== STK39 STE20/SPS1-related proline-alanine-rich protein kinase, Homo sapiens (entries 1 to 228 of 686) ==

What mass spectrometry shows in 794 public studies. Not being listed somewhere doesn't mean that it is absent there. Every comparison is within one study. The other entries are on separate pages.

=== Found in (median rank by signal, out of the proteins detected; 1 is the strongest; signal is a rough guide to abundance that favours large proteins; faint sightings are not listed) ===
• HEK293 Flp-In cells — #410 of 8400 (1 study)
• intestinal epithelial cell monolayers — #340 of 5500 (1 study)
• prostate tumor xenograft — #210 of 1500 (1 study)
• KCNR cells — #710 of 8700 (1 study)
• articular chondrocytes — #660 of 7200 (1 study)
• colon cancer cells — #620 of 6100 (1 study)
• intestinal organoid monolayers (Homo sapiens with microbial community) — #700 of 6300 (1 study)
• entorhinal cortex — #680 of 4800 (1 study)
• HFFF-TERT fibroblasts (Homo sapiens with human cytomegalovirus) — #760 of 5800 (1 study)
• patient-derived tumoroids — #820 of 6600 (1 study)
• Mast97 cells — #940 of 8700 (1 study)
• enteroids — #880 of 6300 (1 study)
• MAST109 cells — #1100 of 8700 (1 study)
• stem cell-derived cardiomyocyte aggregates — #730 of 4000 (1 study)
• colorectal cancer organoids — #930 of 6200 (3 studies, 900 to 1800)
• SEM cells — #1100 of 8100 (1 study)
• Flp-In 293 cells — #1100 of 7700 (1 study)
• DKFZ-BT40 cells — #930 of 5600 (1 study)
• jejunal enteroids — #1000 of 6700 (1 study)
• T-ALL cells — #1100 of 7500 (1 study)
• COR-L24 cells — #1200 of 8500 (1 study)
• iPSC-derived astrocytes (Homo sapiens with JC polyomavirus) — #1200 of 7600 (1 study)
• mammary xenograft tumor (Homo sapiens with Mus musculus) — #1200 of 8100 (1 study)
• colon organoids — #800 of 3300 (3 studies, 650 to 1400)
• HT-29 cells — #1200 of 7100 (6 studies, 1000 to 1800)
• prostate cancer organoids — #1200 of 7100 (1 study)
• Panc 10.05 cells — #1100 of 5500 (1 study)
• tear fluid — #760 of 2700 (6 studies, 420 to 1100)
• H441 cells — #1300 of 7700 (2 studies, 1100 to 1500)
• HFFF-TERT fibroblasts (Homo sapiens with Human betaherpesvirus 5) — #1300 of 7800 (1 study)
• KM12SM cells — #1300 of 6700 (1 study)
• HCT116 cells — #1200 of 5600 (30 studies, middle half 930 to 1500)
• soleus muscle — #1200 of 5800 (1 study)
• KM12C cells — #1300 of 6800 (1 study)
• LS180 cells — #1700 of 11000 (1 study)
• HFFF-TERT fibroblasts — #1300 of 6900 (2 studies, 1300 to 1400)
• LNCaP cells — #1100 of 5000 (8 studies, middle half 1000 to 1300)
• iPSC-derived neuronal cells — #1400 of 7600 (1 study)
• HFFF-TERT fibroblasts (Homo sapiens with Vaccinia virus) — #1400 of 6900 (2 studies, 1200 to 1500)
• NCI-H660 cells — #1600 of 9500 (1 study)
• hTERT RPE-1 cells — #1400 of 7100 (3 studies, 740 to 1500)
• cardiac organoids — #1200 of 5200 (2 studies, 1000 to 1300)
• AsPC-1 cells — #1000 of 4000 (3 studies, 720 to 1200)
• Calu-3 cells (Homo sapiens with Severe acute respiratory syndrome coronavirus 2) — #1400 of 7400 (4 studies, 950 to 2300)
• DKFZ-BT66 cells — #1300 of 5700 (1 study)
• white matter — #940 of 3100 (4 studies, 630 to 1300)
• Capan-2 cells — #1000 of 3700 (2 studies, 790 to 1300)
• iPSC-derived retinal pigment epithelium — #1500 of 7600 (1 study)
• sperm — #880 of 2600 (9 studies, middle half 770 to 1100)
• HPAF-II cells — #1100 of 3800 (2 studies, 940 to 1200)
• CD8+ CAR-T cells — #1400 of 6400 (1 study)
• prostate tumor orthograft (Homo sapiens with Mus musculus) — #960 of 3000 (1 study)
• Jurkat cells — #1300 of 5600 (19 studies, middle half 1200 to 1800)
• brain organoids (Homo sapiens with Oropouche virus) — #1300 of 5200 (1 study)
• CD4+ CAR-T cells — #1300 of 5100 (1 study)
• lymphoma cell lines — #1800 of 9100 (1 study)
• blood platelets — #970 of 2600 (4 studies, 870 to 1300)
• HaCaT cells (Homo sapiens with Human alphaherpesvirus 1) — #1500 of 5800 (1 study)
• kidney tubular epithelial cells — #1900 of 9200 (1 study)
• brainstem — #1200 of 4000 (1 study)
• mammary epithelial and breast cancer cell lines — #1300 of 4300 (1 study)
• high-grade glioma — #1300 of 4600 (1 study)
• ocular surface — #790 of 1600 (1 study)
• RS4;11 cells — #1500 of 5800 (1 study)
• hippocampal graft (Homo sapiens with Mus musculus) — #1700 of 7600 (1 study)
• LM2 cells — #1700 of 7400 (1 study)
• glioblastoma cells — #1700 of 7200 (3 studies, 1500 to 3100)
• OE33 cells — #1400 of 4600 (2 studies, 1300 to 1500)
• OKF6/TERT1 cells — #1300 of 4100 (1 study)
• MRC-5 cells (Homo sapiens with Simian adenovirus Y25 with Severe acute respiratory syndrome coronavirus 2) — #1600 of 5900 (1 study)
• sweat — #620 of 900 (1 study)
• frontal cortex — #1300 of 3700 (3 studies, 1000 to 1400)
• colon goblet cells — #1700 of 6800 (1 study)
• adipocytes — #1300 of 3700 (2 studies, 1200 to 1300)
• platelets — #1200 of 3500 (4 studies, 670 to 1900)
• cholangiocytes — #1800 of 7500 (1 study)
• temporal cortex — #1500 of 4800 (2 studies, 1400 to 1500)
• RPE1 cells — #1300 of 3800 (4 studies, 1200 to 1900)
• iPSC-derived neurons — #1800 of 6900 (5 studies, 1600 to 2300)
• renal proximal tubular epithelial cells — #1900 of 7500 (1 study)
• fibroblasts (Homo sapiens with Murine respirovirus) — #1800 of 7300 (1 study)
• iPSC-derived cardiomyocytes — #1500 of 4600 (6 studies, 880 to 3300)
• gingival fibroblasts (Homo sapiens with Human alphaherpesvirus 1) — #1600 of 5200 (1 study)
• urothelial cells (Homo sapiens with BK polyomavirus) — #1900 of 7500 (1 study)
• memory T cells — #1700 of 5500 (1 study)
• semen — #950 of 1800 (1 study)
• MRC-5 cells — #1500 of 4700 (2 studies, 1400 to 1700)
• ABC-1 cells — #1300 of 3300 (1 study)
• LS174T cells — #1300 of 3500 (1 study)
• HaCaT cells — #1700 of 5800 (5 studies, 1400 to 2000)
• glioma stem cells — #2100 of 8500 (2 studies, 2000 to 2200)
• prefrontal cortex — #1600 of 5000 (2 studies, 920 to 2300)
• temporal lobe — #1400 of 3800 (1 study)
• urothelial cells — #2000 of 7500 (1 study)
• pancreatic neuroendocrine neoplasm — #1900 of 7000 (1 study)
• iPSC-derived neural cells — #2100 of 8300 (1 study)
• renal proximal tubular epithelial cells (Homo sapiens with BK polyomavirus) — #2000 of 7500 (1 study)
• SH-SY5Y cells — #2000 of 7500 (12 studies, middle half 1900 to 2400)
• HPAC cells — #1100 of 2400 (3 studies, 1100 to 1600)
• lentoid bodies — #2200 of 8700 (1 study)
• brain — #1600 of 4500 (4 studies, 1400 to 1700)
• cervical squamous cell carcinoma cells — #1900 of 6300 (1 study)
• neuroepithelial stem cells — #1300 of 3200 (1 study)
• iPSC-derived cardioids — #1600 of 4600 (1 study)
• jejunal enterocytes — #1900 of 6200 (1 study)
• U1 cells (Homo sapiens with Human immunodeficiency virus 1) — #1900 of 6400 (1 study)
• bone marrow mesenchymal stromal cells — #1800 of 5800 (1 study)
• occipital cortex — #1500 of 3800 (1 study)
• retinal pigment epithelium — #2000 of 7100 (1 study)
• induced neurons — #2000 of 6700 (4 studies, 1800 to 3500)
• premotor cortex — #1500 of 3700 (1 study)
• cancer-associated fibroblasts — #2000 of 6700 (2 studies, 1700 to 2300)
• cardiac fibroblasts — #1500 of 3900 (1 study)
• differentiated neural progenitor cells — #1900 of 5900 (1 study)
• HCCLM3 cells — #1900 of 5800 (1 study)
• TT cells — #2200 of 8100 (1 study)
• germinal vesicle oocytes — #1900 of 6000 (1 study)
• NB1 cells — #2200 of 8300 (2 studies, 1700 to 2700)
• organotypic epidermis — #2000 of 6700 (1 study)
• pancreas — #1900 of 6200 (3 studies, 1600 to 2600)
• cerebral cortex — #1800 of 5500 (4 studies, 1500 to 2200)
• lung tumor — #2000 of 6600 (3 studies, 2000 to 2500)
• dental pulp stem cells — #1600 of 4400 (1 study)
• PC-3 and PC-3M cells — #1300 of 2600 (1 study)
• SCaBER cells — #1800 of 5400 (1 study)
• T cells — #1600 of 3900 (6 studies, 750 to 2300)
• LS1034 cells — #2200 of 7900 (1 study)
• AMO-1 cells — #1800 of 5300 (1 study)
• cultured breast cell line — #2100 of 6900 (1 study)
• fibroblasts (Homo sapiens with human cytomegalovirus) — #2100 of 6600 (1 study)
• low-grade serous ovarian carcinoma cell lines — #1900 of 5500 (1 study)
• 1BR3-hTERT cells — #2200 of 7400 (1 study)
• osteosarcoma cells — #2200 of 7100 (1 study)
• parietal cortex — #1600 of 3700 (1 study)
• PSN1 cells — #2400 of 8900 (1 study)
• KM12L4a cells — #1900 of 5600 (1 study)
• thymus — #1400 of 3100 (1 study)
• nasal mucosa — #1600 of 4000 (1 study)
• LP-1 cells — #2300 of 8100 (1 study)
• retina — #1700 of 4100 (2 studies, 1400 to 1900)
• jejunal mucosa — #2100 of 6400 (1 study)
• metastatic pancreatic ductal adenocarcinoma tumor — #2200 of 7000 (1 study)
• HepAD38 cells — #1700 of 4400 (1 study)
• OCI-Ly1 cells — #2300 of 7900 (1 study)
• KM12 cells — #1900 of 5500 (2 studies, 1500 to 2400)
• H292 cells — #1100 of 1700 (1 study)
• CD8+ T cell clones — #1400 of 2800 (1 study)
• HCT-15 cells — #2000 of 5900 (2 studies, 1200 to 2900)
• SiHa cells (Homo sapiens with Human papillomavirus type 16) — #1700 of 3900 (1 study)
• Calu-3 cells — #2300 of 7400 (2 studies, 1400 to 3100)
• LUHMES cells — #1800 of 4700 (2 studies, 1400 to 2300)
• TIG-3 cells — #2200 of 6700 (1 study)
• U-87 MG cells — #2400 of 7900 (2 studies, 1900 to 2800)
• JJN-3 cells — #2500 of 8400 (1 study)
• PC-3 cells — #2100 of 6400 (7 studies, 1600 to 3200)
• DAOY cells — #2100 of 5900 (2 studies, 1600 to 2500)
• HEL cells — #2000 of 5500 (1 study)
• MKL-1 cells (Homo sapiens with Merkel cell polyomavirus) — #1700 of 3900 (1 study)
• left ventricle myocardium — #1400 of 2700 (1 study)
• WaGa cells (Homo sapiens with Merkel cell polyomavirus) — #1700 of 4200 (1 study)
• colon mucosa — #1800 of 4200 (3 studies, 1600 to 1900)
• SK-N-BE(2) cells (Homo sapiens with Human alphaherpesvirus 3) — #2000 of 5600 (1 study)
• midbrain organoids — #1800 of 4400 (2 studies, 1500 to 2100)
• substantia nigra — #1900 of 5000 (2 studies, 1600 to 2300)
• colorectal adenoma — #2200 of 6300 (2 studies, 2100 to 2300)
• low-grade serous ovarian cancer cells — #1600 of 3400 (1 study)
• A549 cells (Homo sapiens with Influenza A virus) — #2500 of 8600 (3 studies, 2000 to 3500)
• aortic smooth muscle cells — #2000 of 5300 (1 study)
• NCI-H929 cells — #2600 of 8500 (1 study)
• RCC4 cells — #2200 of 6300 (1 study)
• urinary bladder — #1900 of 4600 (1 study)
• BJ fibroblasts — #1400 of 2500 (1 study)
• HMC3 cells — #2500 of 8200 (1 study)
• SK-N-BE(2) cells — #2300 of 6600 (2 studies, 2100 to 2400)
• dermal fibroblasts — #2100 of 5700 (5 studies, 1500 to 2300)
• urine — #1300 of 2300 (1 study)
• PL45 cells — #1400 of 2500 (1 study)
• keratinocytes — #1800 of 4100 (4 studies, 1600 to 2300)
• IMR-90 cells — #2500 of 7500 (1 study)
• UMRC-2 cells — #1400 of 2400 (1 study)
• U937 cells — #2100 of 5400 (6 studies, 1700 to 2800)
• Purkinje cells — #1700 of 3400 (1 study)
• pancreatic tumor — #2600 of 8200 (2 studies, 2400 to 2800)
• exocrine pancreas — #2200 of 5800 (2 studies, 1900 to 2500)
• iPSC-derived midbrain dopaminergic neurons — #2400 of 6800 (2 studies, 2200 to 2600)
• GP2d cells — #2300 of 6200 (1 study)
• synovial fibroblasts — #2200 of 6000 (1 study)
• kidney organoids — #1700 of 3500 (1 study)
• left ventricle — #2300 of 6200 (3 studies, 1300 to 2800)
• KARPAS-45 cells — #1700 of 3400 (1 study)
• sensorimotor cortex — #1700 of 3200 (1 study)
• lung adenocarcinoma cells — #2500 of 7100 (2 studies, 1400 to 3500)
• cortical organoids — #2100 of 4900 (4 studies, 940 to 2500)
• cerebellum — #1800 of 3700 (5 studies, 1300 to 2100)
• HAP1 cells — #2500 of 7100 (9 studies, middle half 2100 to 2800)
• osteoblasts — #2500 of 7100 (1 study)
• SNU-C5 cells (Homo sapiens with Escherichia coli) — #2800 of 9100 (1 study)
• pancreatic cancer cells — #2500 of 7000 (2 studies, 1500 to 3500)
• VCaP cells — #2400 of 6300 (2 studies, 1100 to 3600)
• fibroblasts — #2500 of 7000 (4 studies, 2000 to 3500)
• K029A cells — #2400 of 6600 (1 study)
• colorectal tumor — #2100 of 5100 (4 studies, 1700 to 2600)
• liver metastasis — #2500 of 7000 (1 study)
• bronchoalveolar lavage fluid — #2000 of 4600 (1 study)
• meningioma — #1400 of 2100 (1 study)
• skeletal muscle myotubes — #1800 of 3400 (2 studies, 1400 to 2200)
• SNU-C5 cells — #2700 of 8000 (1 study)
• SCC13 cells — #2000 of 4400 (1 study)
• telencephalic organoids — #2300 of 5900 (1 study)
• olfactory bulb — #1700 of 3000 (2 studies, 1100 to 2200)
• SW48 cells — #1800 of 3400 (1 study)
• SeAx cells — #1800 of 3500 (1 study)
• WM239A cells — #2600 of 7200 (1 study)
• dentate gyrus — #2100 of 4900 (1 study)
• activated CD4+ T cells — #1800 of 3400 (1 study)
• HFFF2 cells — #2500 of 6700 (1 study)
• SU-DIPGXIII cells — #1600 of 2600 (1 study)
• NCI-H292 cells — #1400 of 2000 (1 study)
• AC16 cells — #2500 of 6500 (2 studies, 2400 to 2600)
• intermediate monocytes — #2000 of 4100 (1 study)
• induced regulatory T cells — #1800 of 3500 (1 study)
• rectal cancer — #2000 of 4000 (1 study)
• iPSC-derived endothelial cells — #2500 of 6700 (1 study)
• hippocampus — #2000 of 4200 (3 studies, 1700 to 2100)
• A-498 cells — #2700 of 7400 (1 study)
• MOLT-16 cells — #1800 of 3400 (1 study)
• H1792 cells — #1700 of 2900 (1 study)
• monocytes — #1800 of 3400 (2 studies, 1200 to 2500)